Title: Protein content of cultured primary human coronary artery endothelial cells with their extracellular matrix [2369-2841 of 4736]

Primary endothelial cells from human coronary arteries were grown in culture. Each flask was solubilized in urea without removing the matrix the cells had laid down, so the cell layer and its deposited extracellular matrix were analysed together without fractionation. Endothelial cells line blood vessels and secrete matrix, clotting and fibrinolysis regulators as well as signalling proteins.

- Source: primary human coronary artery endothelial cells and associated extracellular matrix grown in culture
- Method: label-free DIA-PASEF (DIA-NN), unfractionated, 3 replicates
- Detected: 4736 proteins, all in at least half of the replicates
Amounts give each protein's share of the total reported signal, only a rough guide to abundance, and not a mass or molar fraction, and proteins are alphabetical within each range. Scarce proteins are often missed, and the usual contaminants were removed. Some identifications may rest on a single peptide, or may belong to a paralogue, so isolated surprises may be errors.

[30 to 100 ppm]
Symbol	Description
AAMP	Angio-associated migratory cell protein
AATF	Protein AATF
ABHD11	sn-1-specific diacylglycerol lipase ABHD11
ABI3BP	Target of Nesh-SH3
ABLIM1	Actin-binding LIM protein 1
ACACA	Acetyl-CoA carboxylase 1
ACADS	Short-chain specific acyl-CoA dehydrogenase, mitochondrial
ACAT2	Acetyl-CoA acetyltransferase, cytosolic
ACSF2	Medium-chain acyl-CoA ligase ACSF2, mitochondrial
ACSL3	Fatty acid CoA ligase Acsl3
ACY1	Aminoacylase-1
ADAM7	Disintegrin and metalloproteinase domain-containing protein 7
ADD1	Alpha-adducin
ADGRG1	Adhesion G-protein coupled receptor G1
ADPGK	ADP-dependent glucokinase
AFG2B	ATPase family gene 2 protein homolog B
AKAP13	A-kinase anchor protein 13
AKT1/AKT2/AKT3	RAC-alpha serine/threonine-protein kinase
ALDH16A1	Aldehyde dehydrogenase family 16 member A1
ALG13	UDP-N-acetylglucosamine transferase subunit ALG13
ALKBH3	Alpha-ketoglutarate-dependent dioxygenase alkB homolog 3
AMPD2	AMP deaminase 2
ANGPTL4	Angiopoietin-related protein 4
ANKRD17	Ankyrin repeat domain-containing protein 17
AP1G1	AP-1 complex subunit gamma-1
APPL1	DCC-interacting protein 13-alpha
APPL2	DCC-interacting protein 13-beta
ARAP1	Arf-GAP with Rho-GAP domain, ANK repeat and PH domain-containing protein 1
ARHGAP17	Rho GTPase-activating protein 17
ARHGEF10	Rho guanine nucleotide exchange factor 10
ARHGEF2	Rho guanine nucleotide exchange factor 2
ARIH1	E3 ubiquitin-protein ligase ARIH1
ARMC6	Armadillo repeat-containing protein 6
ARMCX3	Armadillo repeat-containing X-linked protein 3
ARMT1	Damage-control phosphatase ARMT1
ASDURF	ASNSD1 upstream open reading frame protein
ASH2L	Set1/Ash2 histone methyltransferase complex subunit ASH2
ASMTL	Probable bifunctional dTTP/UTP pyrophosphatase/methyltransferase protein
ASPSCR1	Tether containing UBX domain for GLUT4
ATG4B	Cysteine protease ATG4B
ATP6V1F	V-type proton ATPase subunit F
ATXN2	Ataxin-2
BAG5	BAG family molecular chaperone regulator 5
BCKDHA	2-oxoisovalerate dehydrogenase subunit alpha, mitochondrial
BCKDHB	2-oxoisovalerate dehydrogenase subunit beta, mitochondrial
BMX	Cytoplasmic tyrosine-protein kinase BMX
BORCS5	BLOC-1-related complex subunit 5
BPHL	Serine hydrolase BPHL
BRCC3	Lys-63-specific deubiquitinase BRCC36
BRD4	Bromodomain-containing protein 4
BSDC1	BSD domain-containing protein 1
C1orf122	Uncharacterized protein C1orf122
C1orf50	Uncharacterized protein C1orf50
C8orf82	UPF0598 protein C8orf82
CACNA2D1	Voltage-dependent calcium channel subunit alpha-2/delta-1
CCDC137	Coiled-coil domain-containing protein 137
CCDC51	Mitochondrial potassium channel
CCND1	G1/S-specific cyclin-D1
CD151	CD151 antigen
CD320	CD320 antigen
CDC34	Ubiquitin-conjugating enzyme E2 R1
CDC42BPB	Serine/threonine-protein kinase MRCK beta
CDC42EP4	Cdc42 effector protein 4
CDK16/CDK17	Cyclin-dependent kinase 16
CDK4	Cyclin-dependent kinase 4
CERT1	Ceramide transfer protein
CHID1	Chitinase domain-containing protein 1
CHMP2B	Charged multivesicular body protein 2b
CIAO1	Probable cytosolic iron-sulfur protein assembly protein CIAO1
CLEC11A	C-type lectin domain family 11 member A
CLPB	Mitochondrial disaggregase
CLU	Clusterin
CMAS	N-acylneuraminate cytidylyltransferase
CMBL	Carboxymethylenebutenolidase homolog
CNOT2	CCR4-NOT transcription complex subunit 2
CNPY4	Protein canopy homolog 4
COA3	Cytochrome c oxidase assembly factor 3 homolog, mitochondrial
COASY	Bifunctional coenzyme A synthase
COL2A1	Collagen alpha-1(II) chain
COL5A2	Collagen alpha-2(V) chain
COMMD4	COMM domain-containing protein 4
COMMD5	COMM domain-containing protein 5
COMMD8	COMM domain-containing protein 8
COMMD9	COMM domain-containing protein 9
COX17	Cytochrome c oxidase copper chaperone
CPN1	Carboxypeptidase N catalytic chain
CPSF2	Cleavage and polyadenylation specificity factor subunit 2
CRIM1	Cysteine-rich motor neuron 1 protein
CYHR1	Cysteine and histidine-rich protein 1
DAPK1	Death-associated protein kinase 1
DARS2	Aspartate--tRNA ligase, mitochondrial
DCAF7	DDB1- and CUL4-associated factor 7
DCBLD2	Discoidin, CUB and LCCL domain-containing protein 2
DCHS1	Protocadherin-16
DCK	Deoxycytidine kinase
DDA1	DET1- and DDB1-associated protein 1
DDX24	ATP-dependent RNA helicase DDX24
DDX47	Probable ATP-dependent RNA helicase DDX47
DENND10P1/DENND10	Putative DENN domain-containing protein 10 B
DHODH	Dihydroorotate dehydrogenase (quinone), mitochondrial
DHPS	Deoxyhypusine synthase
DIAPH1	Protein diaphanous homolog 1
DIS3	Exosome complex exonuclease RRP44
DNMBP	Dynamin-binding protein
DNTTIP2	Deoxynucleotidyltransferase terminal-interacting protein 2
DPP9	Dipeptidyl peptidase 9
DST	Dystonin
DSTYK	Dual serine/threonine and tyrosine protein kinase
DTNBP1	Dysbindin
DYNC1I2	Cytoplasmic dynein 1 intermediate chain 2
EDC3	Enhancer of mRNA-decapping protein 3
EDC4	Enhancer of mRNA-decapping protein 4
EEF2K	Eukaryotic elongation factor 2 kinase
EIF1	Eukaryotic translation initiation factor 1
EIF2B4	Translation initiation factor eIF2B subunit delta
EIF4G3	Eukaryotic translation initiation factor 4 gamma 3
ELAC2	Zinc phosphodiesterase ELAC protein 2
EMC10	ER membrane protein complex subunit 10
EML3	Echinoderm microtubule-associated protein-like 3
EOGT	EGF domain-specific O-linked N-acetylglucosamine transferase
ERAL1	GTPase Era, mitochondrial
ERI1	3'-5' exoribonuclease 1
ERI3	ERI1 exoribonuclease 3
ESF1	ESF1 homolog
EXOSC1	Exosome complex component CSL4
EXOSC10	Exosome complex component 10
EXOSC4	Exosome complex component RRP41
EXOSC8	Exosome complex component RRP43
F13B	Coagulation factor XIII B chain
FAF1	FAS-associated factor 1
FAM120A	Constitutive coactivator of PPAR-gamma-like protein 1
FBN2	Fibrillin-2
FBXO22	F-box only protein 22
FCHO2	F-BAR domain only protein 2
FCHSD1	F-BAR and double SH3 domains protein 1
FDX2	Ferredoxin-2, mitochondrial
FEZ2	Fasciculation and elongation protein zeta-2
FGD4	FYVE, RhoGEF and PH domain-containing protein 4
FKBP11	Peptidyl-prolyl cis-trans isomerase FKBP11
FLOT2	Flotillin-2
FMNL3/FMNL2	Formin-like protein 3
FRG1	Protein FRG1
FRK	Tyrosine-protein kinase FRK
GABPA	GA-binding protein alpha chain
GALE	UDP-glucose 4-epimerase
GATAD2A	Transcriptional repressor p66-alpha
GATAD2B	Transcriptional repressor p66-beta
GCDH	Glutaryl-CoA dehydrogenase, mitochondrial
GGA1	ADP-ribosylation factor-binding protein GGA1
GGA3/GGA1	ADP-ribosylation factor-binding protein GGA3
GIPC1	PDZ domain-containing protein GIPC1
GIT1	ARF GTPase-activating protein GIT1
GLIPR2	Golgi-associated plant pathogenesis-related protein 1
GLYR1	Cytokine-like nuclear factor N-PAC
GMFG	Glia maturation factor gamma
GNA11	Guanine nucleotide-binding protein subunit alpha-11
GNAS	Guanine nucleotide-binding protein G(s) subunit alpha isoforms short
GNB4	Guanine nucleotide-binding protein subunit beta-4
GNL1	Guanine nucleotide-binding protein-like 1
GOLM1	Golgi membrane protein 1
GOLPH3	Golgi phosphoprotein 3
GOSR2	Golgi SNAP receptor complex member 2
GPALPP1	GPALPP motifs-containing protein 1
GPATCH8	G patch domain-containing protein 8
GPX8	Probable glutathione peroxidase 8
GTF2F1	General transcription factor IIF subunit 1
GUSB	Beta-glucuronidase
GYS1	Glycogen [starch] synthase, muscle
HDAC2	Histone deacetylase 2
HIKESHI	Protein Hikeshi
HINT3	Adenosine 5'-monophosphoramidase HINT3
HMBS	Porphobilinogen deaminase
HMGB2	High mobility group protein B2
HUWE1	E3 ubiquitin-protein ligase HUWE1
ICOSLG	ICOS ligand
IDH3B	Isocitrate dehydrogenase [NAD] subunit beta, mitochondrial
IFT27	Intraflagellar transport protein 27 homolog
ISCA2	Iron-sulfur cluster assembly 2 homolog, mitochondrial
ISG15	Ubiquitin-like protein ISG15
ITGB3	Integrin beta-3
ITPA	Inosine triphosphate pyrophosphatase
IVD	Isovaleryl-CoA dehydrogenase, mitochondrial
JPT1	Jupiter microtubule associated homolog 1
JUN	Transcription factor Jun
JUP	Junction plakoglobin
KANK1	KN motif and ankyrin repeat domain-containing protein 1
KCTD5	BTB/POZ domain-containing protein KCTD5
KHDRBS3	KH domain-containing, RNA-binding, signal transduction-associated protein 3
KIAA1143	Uncharacterized protein KIAA1143
KIF1C/KIF13A/KIF13B/…	Kinesin-like protein KIF1C
KIFBP	KIF-binding protein
KLHL4	Kelch-like protein 4
KPNA7	Importin subunit alpha-8
KSR1	Kinase suppressor of Ras 1
KYAT3	Kynurenine--oxoglutarate transaminase 3
LACTB	Serine beta-lactamase-like protein LACTB, mitochondrial
LAMB2	Laminin subunit beta-2
LAMTOR1	Ragulator complex protein LAMTOR1
LANCL1	Glutathione S-transferase LANCL1
LARP7	La-related protein 7
LGALS3BP	Galectin-3-binding protein
LIMS2	LIM and senescent cell antigen-like-containing domain protein 2
LMAN2	Vesicular integral-membrane protein VIP36
LRCH3	DISP complex protein LRCH3
LRRC20	Leucine-rich repeat-containing protein 20
LRSAM1	E3 ubiquitin-protein ligase LRSAM1
LSM12	Protein LSM12
LTBP1	Latent-transforming growth factor beta-binding protein 1
LYAR	Cell growth-regulating nucleolar protein
LYSMD2	LysM and putative peptidoglycan-binding domain-containing protein 2
MACROD1	ADP-ribose glycohydrolase MACROD1
MAFK	Transcription factor MafK
MAGED2	Melanoma-associated antigen D2
MAP1A	Microtubule-associated protein 1A
MAPK14	Mitogen-activated protein kinase 14
MAPKAPK2	MAP kinase-activated protein kinase 2
MARCKSL1	MARCKS-related protein
MARS1	Methionine--tRNA ligase, cytoplasmic
MCAT	Malonyl-CoA-acyl carrier protein transacylase, mitochondrial
MCCC2	Methylcrotonoyl-CoA carboxylase beta chain, mitochondrial
MCEE	Methylmalonyl-CoA epimerase, mitochondrial
MCFD2	Multiple coagulation factor deficiency protein 2
MECP2	Methyl-CpG-binding protein 2
METAP1	Methionine aminopeptidase 1
METAP2	Methionine aminopeptidase 2
METTL3	N(6)-adenosine-methyltransferase catalytic subunit METTL3
MIA3	Transport and Golgi organization protein 1 homolog
MLIP	Muscular LMNA-interacting protein
MOCS2	Molybdopterin synthase sulfur carrier subunit
MOCS3	Adenylyltransferase and sulfurtransferase MOCS3
MOGS	Mannosyl-oligosaccharide glucosidase
MPDZ	Multiple PDZ domain protein
MRPL14	Large ribosomal subunit protein uL14m
MRPL27	Large ribosomal subunit protein bL27m
MRPL37	Large ribosomal subunit protein mL37
MRPL38	Large ribosomal subunit protein mL38
MRPL44	Large ribosomal subunit protein mL44
MRPL48	Large ribosomal subunit protein mL48
MRPS11	Small ribosomal subunit protein uS11m
MRPS25	Small ribosomal subunit protein mS25
MRPS26	Small ribosomal subunit protein mS26
MRPS31	Small ribosomal subunit protein mS31
MRRF	Ribosome-recycling factor, mitochondrial
MSTO1	Protein misato homolog 1
MYD88	Myeloid differentiation primary response protein MyD88
MYL6B	Myosin light chain 6B
MYO6	Unconventional myosin-VI
NAA25	N-alpha-acetyltransferase 25, NatB auxiliary subunit
NACC1	Nucleus accumbens-associated protein 1
NAGLU	Alpha-N-acetylglucosaminidase
NAV1	Neuron navigator 1
NAXD	ATP-dependent (S)-NAD(P)H-hydrate dehydratase
NCAM1	Neural cell adhesion molecule 1
NCK2	Cytoplasmic protein NCK2
NDEL1	Nuclear distribution protein nudE-like 1
NDRG1	Protein NDRG1
NDUFA4	Cytochrome c oxidase subunit NDUFA4
NDUFAF5	Arginine-hydroxylase NDUFAF5, mitochondrial
NECTIN2	Nectin-2
NF2	Merlin
NFS1	Cysteine desulfurase
NHLRC2	NHL repeat-containing protein 2
NHP2	H/ACA ribonucleoprotein complex subunit 2
NISCH	Nischarin
NLE1	Notchless protein homolog 1
NMD3	60S ribosomal export protein NMD3
NNT	NAD(P) transhydrogenase, mitochondrial
NOL3	Nucleolar protein 3
NOP56	Nucleolar protein 56
NOP58	Nucleolar protein 58
NOS3	Nitric oxide synthase 3
NPTN	Neuroplastin
NSA2	Ribosome biogenesis protein NSA2 homolog
NTAN1	Protein N-terminal asparagine amidohydrolase
NUP35	Nucleoporin NUP35
NUP93	Nuclear pore complex protein Nup93
OGA	Protein O-GlcNAcase
OGT	UDP-N-acetylglucosamine--peptide N-acetylglucosaminyltransferase 110 kDa subunit
OS9	Protein OS-9
PAK1IP1	p21-activated protein kinase-interacting protein 1
PAK4	Serine/threonine-protein kinase PAK 4
PDE12	2',5'-phosphodiesterase 12
PDE6D	Retinal rod rhodopsin-sensitive cGMP 3',5'-cyclic phosphodiesterase subunit delta
PDGFC	Platelet-derived growth factor C
PDP1	[Pyruvate dehydrogenase [acetyl-transferring]]-phosphatase 1, mitochondrial
PDPR	Pyruvate dehydrogenase phosphatase regulatory subunit, mitochondrial
PDRG1	p53 and DNA damage-regulated protein 1
PDXK	Pyridoxal kinase
PDXP	Chronophin
PEX14	Peroxisomal membrane protein PEX14
PGGT1B	Geranylgeranyl transferase type-1 subunit beta
PGM1	Phosphoglucomutase-1
PGM2L1	Glucose 1,6-bisphosphate synthase
PHF14	PHD finger protein 14
PHF23	PHD finger protein 23
PHLDB2	Pleckstrin homology-like domain family B member 2
PICALM	Phosphatidylinositol-binding clathrin assembly protein
PIP4K2A/PIP4K2B	Phosphatidylinositol 5-phosphate 4-kinase type-2 alpha
PIP4K2C	Phosphatidylinositol 5-phosphate 4-kinase type-2 gamma
PIP5K1C/PIP5K1A	Phosphatidylinositol 4-phosphate 5-kinase type-1 gamma
PITPNA	Phosphatidylinositol transfer protein alpha isoform
PKN2	Serine/threonine-protein kinase N2
PLAA	Phospholipase A-2-activating protein
PLEKHA1	Pleckstrin homology domain-containing family A member 1
PLEKHF2	Pleckstrin homology domain-containing family F member 2
PLXNA2	Plexin-A2
PLXNB2	Plexin-B2
PMPCA	Mitochondrial-processing peptidase subunit alpha
PNISR	Arginine/serine-rich protein PNISR
POGLUT3	Protein O-glucosyltransferase 3
POLR1F	DNA-directed RNA polymerase I subunit RPA43
POLR2F	DNA-directed RNA polymerases I, II, and III subunit RPABC2
POLR2G	DNA-directed RNA polymerase II subunit RPB7
POLR2H	DNA-directed RNA polymerases I, II, and III subunit RPABC3
PPCS	Phosphopantothenate--cysteine ligase
PPHLN1	Periphilin-1
PPIL3	Peptidyl-prolyl cis-trans isomerase-like 3
PPIL4	Peptidyl-prolyl cis-trans isomerase-like 4
PPP1R12C	Protein phosphatase 1 regulatory subunit 12C
PROS1	Vitamin K-dependent protein S
PRPF3	U4/U6 small nuclear ribonucleoprotein Prp3
PRPF6	Pre-mRNA-processing factor 6
PRPS1	Ribose-phosphate pyrophosphokinase 1
PRXL2A	Peroxiredoxin-like 2A
PRXL2B	Prostamide/prostaglandin F synthase
PSMD10	26S proteasome non-ATPase regulatory subunit 10
PSMG1	Proteasome assembly chaperone 1
PTPN23	Tyrosine-protein phosphatase non-receptor type 23
PTPRB	Receptor-type tyrosine-protein phosphatase beta
PTPRF	Receptor-type tyrosine-protein phosphatase F
PTRH1	Peptidyl-tRNA hydrolase
PTTG1IP	Pituitary tumor-transforming gene 1 protein-interacting protein
PYM1	Partner of Y14 and mago
RAB14	Ras-related protein Rab-14
RAB2A	Ras-related protein Rab-2A
RABEPK	Rab9 effector protein with kelch motifs
RABL2A/RABL2B	Rab-like protein 2A
RAD21	Double-strand-break repair protein rad21 homolog
RANBP2	E3 SUMO-protein ligase RanBP2
RAPH1	Ras-associated and pleckstrin homology domains-containing protein 1
RBBP6	E3 ubiquitin-protein ligase RBBP6
RBFOX2	RNA binding protein fox-1 homolog 2
RBM19	Probable RNA-binding protein 19
RBM4	RNA-binding protein 4
RBM7	RNA-binding protein 7
RCOR1	REST corepressor 1
REPS1	RalBP1-associated Eps domain-containing protein 1
RGS12	Regulator of G-protein signaling 12
RHEB	GTP-binding protein Rheb
RHOT2	Mitochondrial Rho GTPase 2
RING1/RNF2	E3 ubiquitin-protein ligase RING1
RIPK1	Receptor-interacting serine/threonine-protein kinase 1
RIPOR1	Rho family-interacting cell polarization regulator 1
RNASEH2C	Ribonuclease H2 subunit C
RNASET2	Ribonuclease T2
RNF113A	E3 ubiquitin-protein ligase RNF113A
RNF2	E3 ubiquitin-protein ligase RING2
RNF25	E3 ubiquitin-protein ligase RNF25
RNMT	mRNA cap guanine-N(7) methyltransferase
RPL35A	Large ribosomal subunit protein eL33
RPP25	Ribonuclease P protein subunit p25
RPS27/RPS27L	Small ribosomal subunit protein eS27
RSL1D1	Ribosomal L1 domain-containing protein 1
RTL8C/RTL8A	Retrotransposon Gag-like protein 8C
RTN4	Reticulon
SAR1A	Small COPII coat GTPase SAR1A
SARS2	Serine--tRNA ligase, mitochondrial
SASH1	SAM and SH3 domain-containing protein 1
SCAF8	SR-related and CTD-associated factor 8
SCRN2	Secernin-2
SEC24A	Protein transport protein Sec24A
SEH1L	Nucleoporin SEH1
SEMA3F	Semaphorin-3F
SERBP1	SERPINE1 mRNA-binding protein 1
SERPINA10	Protein Z-dependent protease inhibitor
SGTB	Small glutamine-rich tetratricopeptide repeat-containing protein beta
SHFL	Shiftless antiviral inhibitor of ribosomal frameshifting protein
SHROOM4	Protein Shroom4
SIL1	Nucleotide exchange factor SIL1
SIRT2	NAD-dependent protein deacetylase sirtuin-2
SLC25A12/SLC25A13	Electrogenic aspartate/glutamate antiporter SLC25A12, mitochondrial
SLC25A6	ADP/ATP translocase 3
SLC39A10	Zinc transporter ZIP10
SMS	Spermine synthase
SMYD5	Protein-lysine N-trimethyltransferase SMYD5
SNRNP200	U5 small nuclear ribonucleoprotein 200 kDa helicase
SNRPGP15/SNRPG	Putative small nuclear ribonucleoprotein G-like protein 15
SNX15	Sorting nexin-15
SNX24	Sorting nexin-24
SNX4	Sorting nexin-4
SNX7	Sorting nexin-7
SNX9	Sorting nexin-9
SPAG7	Sperm-associated antigen 7
SPCS3	Signal peptidase complex subunit 3
SPIN1	Spindlin-1
SRFBP1	Serum response factor-binding protein 1
SRP68	Signal recognition particle subunit SRP68
STAMBP	STAM-binding protein
STAT1	Signal transducer and activator of transcription 1-alpha/beta
STAT3	Signal transducer and activator of transcription 3
STK38/STK38L	Serine/threonine-protein kinase 38
STK4	Serine/threonine-protein kinase 4
STRN	Striatin
STRN4	Striatin-4
SUMF1	Formylglycine-generating enzyme
SVIP	Small VCP/p97-interacting protein
TACC2	Transforming acidic coiled-coil-containing protein 2
TAF7	Transcription initiation factor TFIID subunit 7
TAOK1/TAOK3/TAOK2	Serine/threonine-protein kinase TAO1
TATDN1	Deoxyribonuclease TATDN1
TBC1D13	TBC1 domain family member 13
TBC1D22A	TBC1 domain family member 22A
TBC1D23	TBC1 domain family member 23
TBC1D9B	TBC1 domain family member 9B
TBCE	Tubulin-specific chaperone E
TBCEL	Tubulin-specific chaperone cofactor E-like protein
TERF2IP	Telomeric repeat-binding factor 2-interacting protein 1
TGFB1	Transforming growth factor beta-1 proprotein
THUMPD1	THUMP domain-containing protein 1
TIMM13	Mitochondrial import inner membrane translocase subunit Tim13
TIPRL	TIP41-like protein
TJAP1	Tight junction-associated protein 1
TLE5	TLE family member 5
TMED8	Protein TMED8
TMED9	Transmembrane emp24 domain-containing protein 9
TMX3	Protein disulfide-isomerase TMX3
TNIK	TRAF2 and NCK-interacting protein kinase
TOR4A	Torsin-4A
TPMT	Thiopurine S-methyltransferase
TRIM22	E3 ubiquitin-protein ligase TRIM22
TRIM25	E3 ubiquitin/ISG15 ligase TRIM25
TRIM3	Tripartite motif-containing protein 3
TRIP13	Pachytene checkpoint protein 2 homolog
TSSC4	U5 small nuclear ribonucleoprotein TSSC4
TTN	Titin
TUBB1	Tubulin beta-1 chain
TYMP	Thymidine phosphorylase
TYMS	Thymidylate synthase
UACA	Uveal autoantigen with coiled-coil domains and ankyrin repeats
UBAC1	Ubiquitin-associated domain-containing protein 1
UBASH3B	Ubiquitin-associated and SH3 domain-containing protein B
UBE2O	(E3-independent) E2 ubiquitin-conjugating enzyme
UCK2	Uridine-cytidine kinase 2
UPF3B	Regulator of nonsense transcripts 3B
URI1	Unconventional prefoldin RPB5 interactor 1
USP47	Ubiquitin carboxyl-terminal hydrolase 47
UTP18	U3 small nucleolar RNA-associated protein 18 homolog
VAPB/VAPA	Vesicle-associated membrane protein-associated protein B/C
VARS1	Valine--tRNA ligase
VHL	von Hippel-Lindau disease tumor suppressor
VPS11	Vacuolar protein sorting-associated protein 11 homolog
VPS28	Vacuolar protein sorting-associated protein 28 homolog
VPS33B	Vacuolar protein sorting-associated protein 33B
VPS36	Vacuolar protein-sorting-associated protein 36
VPS37C	Vacuolar protein sorting-associated protein 37C
WDR18	WD repeat-containing protein 18
WDR70	WD repeat-containing protein 70
WIPI2	WD repeat domain phosphoinositide-interacting protein 2
WNK1	Serine/threonine-protein kinase WNK1
WTAP	Pre-mRNA-splicing regulator WTAP
XIAP	E3 ubiquitin-protein ligase XIAP
XPO1	Exportin-1
YAP1	Transcriptional coactivator YAP1
YLPM1	YLP motif-containing protein 1
YPEL5	Protein yippee-like 5
YRDC	Threonylcarbamoyl-AMP synthase
YTHDF2	YTH domain-containing family protein 2
ZC3H11A	Zinc finger CCCH domain-containing protein 11A
ZNF148	Zinc finger protein 148
ZNF346	Zinc finger protein 346
ZNF593	Zinc finger protein 593
ZNF622	Cytoplasmic 60S subunit biogenesis factor ZNF622
ZNRD2	Protein ZNRD2